**Proteome of decellularized pig esophagus extracellular matrix**

Pig esophagus was decellularized to remove cells and leave the extracellular matrix (ECM) scaffold, which can be processed into hydrogels for culturing organoids as an alternative to the tumor-derived Matrigel. The matrix was digested and its proteins measured by label-free mass spectrometry.

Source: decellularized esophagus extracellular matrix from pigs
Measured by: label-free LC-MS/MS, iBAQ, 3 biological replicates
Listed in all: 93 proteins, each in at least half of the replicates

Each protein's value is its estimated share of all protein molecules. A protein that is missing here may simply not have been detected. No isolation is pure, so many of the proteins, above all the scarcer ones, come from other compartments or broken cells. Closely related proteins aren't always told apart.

1. LOC100515166 – IF rod domain-containing protein — 12%
2. COL6A2 – Collagen type VI alpha 2 chain — 12%
3. OGN – Mimecan — 11%
4. A0A286ZSX6 – Ig-like domain-containing protein — 7.5%
5. KRT4 – IF rod domain-containing protein — 7.1%
6. COL1A1 – Uncharacterized protein — 5.5%
7. COL6A1 – Uncharacterized protein — 5.4%
8. COL6A3 – Uncharacterized protein — 4.8%
9. ELN – Elastin — 3.5%
10. CSRP1 – Uncharacterized protein — 2.9%
11. P62802 – Histone H4 — 1.8%
12. ACTB – Actin, cytoplasmic 1 — 1.8%
13. TPM1 – Tropomyosin alpha-1 chain — 1.5%
14. ANXA1 – Annexin A1 — 1.4%
15. DES – Desmin — 1.2%
16. MYH11 – Myosin-11 — 1.1%
17. CAV1 – Caveolin-1 — 1.1%
18. KRT5 – IF rod domain-containing protein — 0.99%
19. A0A287ATT2 – Ig-like domain-containing protein — 0.82%
20. TGM2 – TGc domain-containing protein — 0.75%
21. TGFBI – Transforming growth factor-beta-induced protein ig-h3 — 0.72%
22. MYL6 – Myosin light polypeptide 6 — 0.72%
23. CLCA1 – Calcium-activated chloride channel regulator 1 — 0.62%
24. POSTN – Uncharacterized protein — 0.6%
25. FHL1 – Uncharacterized protein — 0.58%
26. P01846 – Ig lambda chain C region — 0.57%
27. HSPB1 – Heat shock protein beta-1 — 0.55%
28. FLNA – Uncharacterized protein — 0.53%
29. BGN – Biglycan — 0.5%
30. ASPN – Asporin — 0.5%
31. TMEM43 – Uncharacterized protein — 0.47%
32. A2ML1 – Uncharacterized protein — 0.41%
33. ACTA1 – Actin, alpha skeletal muscle — 0.41%
34. CSTB – Cystatin-B — 0.4%
35. NID2 – Uncharacterized protein — 0.37%
36. KRT15 – IF rod domain-containing protein — 0.36%
37. A0A287ALC1 – Ig mu chain C region — 0.32%
38. FBN1 – Fibrillin-1 — 0.31%
39. LAMC1 – Uncharacterized protein — 0.3%
40. TUBA1A/TUBA1B – Tubulin alpha-1A chain — 0.29%
41. NID1 – Uncharacterized protein — 0.26%
42. LGALS4 – Galectin-4 — 0.25%
43. LOC100155734 – Histone H2A — 0.22%
44. MYLK – Myosin light chain kinase, smooth muscle — 0.21%
45. PGM5 – Phosphoglucomutase-like protein 5 — 0.2%
46. ACTN4 – Uncharacterized protein — 0.2%
47. ADA – Adenosine aminohydrolase — 0.19%
48. UBA52/UBC – Ubiquitin-ribosomal protein eL40 fusion protein — 0.19%
49. EEF1A1 – Elongation factor 1-alpha — 0.19%
50. VIM – Vimentin — 0.19%
51. CRNN – EF-hand domain-containing protein — 0.19%
52. COL14A1 – Uncharacterized protein — 0.18%
53. HSPG2 – Uncharacterized protein — 0.17%
54. PDLIM7 – Uncharacterized protein — 0.17%
55. PRELP – Prolargin — 0.17%
56. PRDX3 – Thioredoxin domain-containing protein — 0.15%
57. DCN – Decorin — 0.15%
58. SYNM – IF rod domain-containing protein — 0.15%
59. STPG4 – Calmodulin — 0.14%
60. LUM – Lumican — 0.14%
61. LOC110256000 – Amine oxidase — 0.14%
62. COL12A1 – Uncharacterized protein — 0.13%
63. KRT78 – IF rod domain-containing protein — 0.13%
64. PRDX2 – Peroxiredoxin-2 — 0.13%
65. GAPDH – Glyceraldehyde-3-phosphate dehydrogenase — 0.11%
66. RPL30 – 60S ribosomal protein L30 — 0.095%
67. FN1 – Fibronectin — 0.088%
68. ALDH3A2 – Aldedh domain-containing protein — 0.087%
69. AHNAK – Uncharacterized protein — 0.083%
70. TPM2 – Uncharacterized protein — 0.078%
71. LAMB2 – Uncharacterized protein — 0.069%
72. PLG – Plasminogen — 0.058%
73. EIF4A1 – RNA helicase — 0.055%
74. PTGIS – Prostacyclin synthase — 0.051%
75. LMOD1 – Leiomodin-1 — 0.05%
76. PPP1CB – Serine/threonine-protein phosphatase PP1-beta catalytic subunit — 0.041%
77. DMBT1 – Scavenger receptor cysteine-rich domain-containing protein DMBT1 — 0.038%
78. RACK1 – Small ribosomal subunit protein RACK1 — 0.036%
79. PYGM – Alpha-1,4 glucan phosphorylase — 0.035%
80. EMILIN1 – C1q domain-containing protein — 0.034%
81. CBR1 – Carbonyl reductase [NADPH] 1 — 0.032%
82. VTN – Vitronectin — 0.026%
83. LAMA4 – Uncharacterized protein — 0.021%
84. EEF2 – Tr-type G domain-containing protein — 0.02%
85. HSPA8 – Uncharacterized protein — 0.02%
86. GOT2 – Aspartate aminotransferase, mitochondrial — 0.02%
87. PKM – Pyruvate kinase — 0.02%
88. DSP – SH3 domain-containing protein — 0.011%
89. ACTN1 – Uncharacterized protein — 0.0096%
90. FCGBP – Uncharacterized protein — 0.0095%
91. CFH – Uncharacterized protein — 0.0089%
92. PPL – SH3_10 domain-containing protein — 0.0072%
93. LAMA2 – Uncharacterized protein — 0.005%

Collagen VI chains, mimecan, collagen I and elastin are among the most abundant proteins, together with proteoglycans such as biglycan, asporin and prolargin, but a keratin-type intermediate-filament protein ranks first and an immunoglobulin-like protein and KRT4 also outrank collagen I. Decellularization was incomplete: keratins of the stratified squamous epithelium (KRT4, KRT5, KRT15), smooth-muscle proteins such as desmin and myosin-11, and histones remain. Hemoglobin, albumin and immunoglobulins point to residual blood.